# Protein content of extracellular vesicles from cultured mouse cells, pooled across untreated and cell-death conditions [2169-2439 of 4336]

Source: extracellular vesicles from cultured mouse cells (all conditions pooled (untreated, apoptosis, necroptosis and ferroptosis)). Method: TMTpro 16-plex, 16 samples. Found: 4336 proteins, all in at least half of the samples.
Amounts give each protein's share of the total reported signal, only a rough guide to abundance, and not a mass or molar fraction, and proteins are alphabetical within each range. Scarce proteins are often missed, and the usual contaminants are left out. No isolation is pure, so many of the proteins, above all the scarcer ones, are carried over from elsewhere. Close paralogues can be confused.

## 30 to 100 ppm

| Gene | Known location |
| --- | --- |
| Aamp |  |
| Abca5 | Golgi and lysosome |
| Abhd17b | cell membrane and recycling endosome membrane |
| Acadm | mitochondrion |
| Aco2 | mitochondrion |
| Acot2/Acot1 | mitochondrion |
| Actl6a | nucleus |
| Actr1b | cytoplasm and cytoskeleton |
| Acvr1 | membrane |
| Adam17 | cell membrane and secreted |
| Adnp | nucleus and chromosome |
| Afap1 | cytoplasm and cytoskeleton |
| Agap3 | cytoplasm |
| Agfg1 | nucleus and cytoplasmic vesicle |
| Aip | cytoplasm |
| Akap8 | nucleus and nucleolus |
| Akt2 | cytoplasm and nucleus |
| Ankrd28 | nucleus and nucleoplasm |
| Ankzf1 | cytoplasm |
| Arfgap1 | cytoplasm and Golgi |
| Arfip1 | Golgi |
| Asap1 | cytoplasm and membrane |
| Ascc2 | nucleus |
| Atp5pd | mitochondrion |
| Atrn | cell membrane |
| Bin1 | nucleus and cytoplasm |
| Bms1 |  |
| Btaf1 |  |
| C1galt1c1 | membrane |
| Cant1 | endoplasmic reticulum and Golgi |
| Ccdc137 | chromosome |
| Ccdc25 | cell membrane and endomembrane system |
| Ccdc88a | cell membrane and cytoplasm |
| Ccm2 | cytoplasm |
| Ccnb1 | cytoplasm and nucleus |
| Ccnyl1 | cell membrane |
| Ccz1 | lysosome |
| Cd74 | late endosome and lysosome |
| Cda |  |
| Cdr2l |  |
| Cdv3 | cytoplasm |
| Chd1 | nucleus and cytoplasm |
| Chic2 | membrane and Golgi |
| Chkb |  |
| Chmp6 | endomembrane system and endosome membrane |
| Chtop | nucleus and nucleolus |
| Cmip | nucleus and cytoplasm |
| Cog8 | Golgi |
| Colgalt1 | endoplasmic reticulum |
| Commd7 | cytoplasmic vesicle |
| Commd9 | nucleus and cytoplasmic vesicle |
| Dap |  |
| Dctn3 | cytoplasm and cytoskeleton |
| Ddt | cytoplasm |
| Ddx39b | nucleus and cytoplasm |
| Ddx3y | cytoplasm and nucleus |
| Ddx50 | nucleus and nucleolus |
| Dimt1 | nucleus and nucleoplasm |
| Dpep1 | apical cell membrane and cell projection |
| Dtx2 | cytoplasm and nucleus |
| Dut | nucleus |
| Dvl2 | cell membrane and cytoplasm |
| Dynlt1 | Golgi and cytoplasm |
| Efhd2 | membrane raft |
| Eif2b2 | cytoplasm and cytosol |
| Elmo2 | cytoplasm and cytosol |
| Eloa | nucleus |
| Elp2 | cytoplasm and nucleus |
| Elp4 | cytoplasm and nucleus |
| Entpd6 | Golgi and secreted |
| Eny2 | nucleus and nucleoplasm |
| Erbb2 | cell membrane and cell projection |
| Erh | nucleus |
| Exosc9 | cytoplasm and nucleus |
| Ezh2 | nucleus and chromosome |
| Fam171a1 |  |
| Fbxo22 | cytoplasm and myofibril |
| Fignl1 | nucleus and cytoplasm |
| Filip1l | cytoplasm and membrane |
| Fkbp3 | nucleus |
| Frmd6 | cytoplasm and cell membrane |
| Frmd8 | cytoplasm and cytosol |
| Ftsj3 | nucleus and nucleolus |
| Fv4 |  |
| Fzd7 | cell membrane and endosome membrane |
| Galk2 |  |
| Gga1 | Golgi and endosome membrane |
| Glmn |  |
| Gnl2 | nucleus and nucleolus |
| Gnpnat1 | Golgi and endosome membrane |
| Got2 | mitochondrion and cell membrane |
| Gpt2 |  |
| H1-0 | nucleus and chromosome |
| H1-2 | nucleus and chromosome |
| H2ax | nucleus and chromosome |
| Hdgf | nucleus and cytoplasm |
| Helb | nucleus and cytoplasm |
| Hexa | lysosome |
| Hmgcl | mitochondrion and peroxisome |
| Hsbp1 | nucleus |
| Hsd17b10 | mitochondrion |
| Htatip2 | cytoplasm |
| Iap |  |
| Ifrd1 |  |
| Ift140 | cytoplasm and cytoskeleton |
| Ints3 | nucleus and cytoplasm |
| Itsn1 | endomembrane system and synapse |
| Jmjd6 | nucleus and nucleoplasm |
| Junb | nucleus |
| Kct2 | membrane |
| Kiaa0319l | cytoplasmic granule membrane and Golgi |
| Klhl9/Klhl13 |  |
| Kpna1 | cytoplasm and nucleus |
| Kpna4 | cytoplasm and nucleus |
| Kpna6 | cytoplasm |
| Kras | cell membrane and endomembrane system |
| Laptm4a | endomembrane system and cell membrane |
| Lhfpl2 | membrane |
| Limk2 | cytoplasm and cytoskeleton |
| Lonp1 | mitochondrion |
| Lrba | cell membrane and endoplasmic reticulum |
| Lrch3 | cytoplasm |
| Lrrfip2 |  |
| Lsm2 | nucleus |
| Luzp1 | cytoplasm and cytoskeleton |
| Lypla1 | cytoplasm and cell membrane |
| Man1b1 | endoplasmic reticulum |
| Maoa | mitochondrion |
| Map2k3 |  |
| Mbd3 | nucleus and chromosome |
| Mdc1 | nucleus and chromosome |
| Mdn1 |  |
| Mindy1 |  |
| Mlf2 | cytoplasm and nucleus |
| Morf4l1 | nucleus |
| Mpst | cytoplasm and mitochondrion |
| Mrc2 | membrane |
| Msi2 | cytoplasm |
| Mtdh | endoplasmic reticulum and nucleus |
| Mtm1 | cytoplasm and cell membrane |
| Mxra8 | cell membrane and cell junction |
| Naa10 | cytoplasm and nucleus |
| Nexn | cytoplasm and cytoskeleton |
| Nipsnap2 | mitochondrion and cytoplasm |
| Nisch | cell membrane and cytoplasm |
| Nmd3 | cytoplasm and nucleus |
| Npc2 | secreted and endoplasmic reticulum |
| Nr3c1 | cytoplasm and nucleus |
| Nucb2 | cytoplasm and perikaryon |
| Nudt5 | nucleus |
| Nup50 | nucleus and nuclear pore complex |
| Optn | cytoplasm and perinuclear region |
| P2rx7 | cell membrane |
| Palld | cytoplasm and cytoskeleton |
| Parva | cell junction and focal adhesion |
| Pcmt1 | cytoplasm and cytosol |
| Pcnt | cytoplasm and cytoskeleton |
| Pdcd5 |  |
| Pdhb | mitochondrion |
| Pds5a | nucleus |
| Pdxdc1 |  |
| Pfdn4 |  |
| Pgam5 | mitochondrion |
| Pgp |  |
| Phb2 | mitochondrion and cytoplasm |
| Pi4k2a | Golgi and membrane raft |
| Piezo1 | endoplasmic reticulum and cell membrane |
| Pik3r4 | late endosome and cytoplasmic vesicle |
| Pkn2 | cytoplasm and nucleus |
| Plcg1 | cell projection and lamellipodium |
| Plekhh3 |  |
| Plin2 | membrane and lipid droplet |
| Pmm1 | cytoplasm |
| Pold3 | cytoplasm and nucleus |
| Polr2h | nucleus and nucleolus |
| Polr3b | nucleus and cytoplasm |
| Ppp1cb | cytoplasm and nucleus |
| Prkcsh | endoplasmic reticulum |
| Psmg3 |  |
| Ptges2 | Golgi and nucleus |
| Rab4b | cell membrane and early endosome membrane |
| Rabac1 | cell membrane and cytoplasm |
| Rabep1 | cytoplasm and early endosome |
| Ralgapa1 | cytoplasm and nucleus |
| Rapgef2 | cytoplasm and perinuclear region |
| Rbpj | nucleus and cytoplasm |
| Rbpms | nucleus and cytoplasm |
| Rcc1 | nucleus and chromosome |
| Rcl1 | nucleus and nucleolus |
| Rdh11 | endoplasmic reticulum |
| Rif1 | nucleus and chromosome |
| Riok2 | cytoplasm |
| Ripk1 | cytoplasm and cell membrane |
| Rnf149 | membrane |
| Rnps1 | nucleus and cytoplasm |
| Rsf1 |  |
| Rwdd1 |  |
| Sccpdh |  |
| Scp2 | cytoplasm and peroxisome |
| Scyl2 | cytoplasmic vesicle and clathrin-coated vesicle |
| Sdc1 | membrane and secreted |
| Sdc4 | membrane and secreted |
| Seh1l | chromosome and centromere |
| Sema4b | membrane |
| Sf1 | nucleus |
| Sgms2 | cell membrane and Golgi |
| Sh3bgrl | cytoplasm and cytosol |
| Skic2 | nucleus and cytoplasm |
| Slc15a4 | lysosome and endosome membrane |
| Slc25a24 | mitochondrion |
| Slc4a2 | apical cell membrane and basolateral cell membrane |
| Slc7a11 | cell membrane and cell projection |
| Slc9a1 | cell membrane and basolateral cell membrane |
| Slit2 | secreted |
| Smarce1 | nucleus |
| Smcr8 | cytoplasm and nucleus |
| Smg8 |  |
| Snf8 | cytoplasm and endosome membrane |
| Snrnp40 | nucleus |
| Snx17 | cytoplasm and early endosome |
| Snx33 | cytoplasm and cytosol |
| Snx4 | early endosome and early endosome membrane |
| Sos1 |  |
| Specc1 | nucleus and membrane |
| Srpra | endoplasmic reticulum |
| Ssbp1 | mitochondrion |
| Synj1 | cytoplasm and perinuclear region |
| Tbc1d17 | cytoplasmic vesicle and autophagosome |
| Tbc1d5 | endosome membrane and cytoplasmic vesicle |
| Tbc1d9b | membrane |
| Tcf25 | nucleus and cytoplasm |
| Tcirg1 |  |
| Thbs1 | secreted and cell surface |
| Timm13 | mitochondrion |
| Tmpo | nucleus and chromosome |
| Tnfaip2 |  |
| Tnpo3 | nucleus and cytoplasm |
| Tpm2 | cytoplasm and cytoskeleton |
| Trappc13 |  |
| Trappc3 | Golgi and endoplasmic reticulum |
| Trappc4 | postsynaptic cell membrane and Golgi |
| Trarg1 | cell membrane and endomembrane system |
| Trim3 | cytoplasm and early endosome |
| Trmt5 | mitochondrion and nucleus |
| Txndc9 | cytoplasm and nucleus |
| Txnip | cytoplasm |
| Tyms | nucleus and cytoplasm |
| Ube2l3 | nucleus and cytoplasm |
| Ube2o | cytoplasm and nucleus |
| Ube2z | cytoplasm and nucleus |
| Ubxn1 | cytoplasm |
| Ubxn4 | endoplasmic reticulum and nucleus |
| Uckl1 | cytoplasm and nucleus |
| Ufm1 | nucleus and cytoplasm |
| Upp1 |  |
| Uprt | cytoplasm and nucleus |
| Vps11 | late endosome membrane and lysosome |
| Vps26b | cytoplasm and membrane |
| Vps8 |  |
| Wdr43 | nucleus and nucleolus |
| Wdr7 |  |
| Xpo4 | cytoplasm and nucleus |
| Xrn1 | cytoplasm |
| Yipf1 | Golgi and late endosome membrane |
| Ythdc2 | cytoplasm and perinuclear region |
| Ythdf1 | cytoplasm and p-body |
| Ythdf2 | cytoplasm and cytosol |
| Zdhhc20 | Golgi and cell membrane |
| Zfp36l2 | nucleus and cytoplasm |
| Znf207 | nucleus and chromosome |
| Zyx | cytoplasm and cytoskeleton |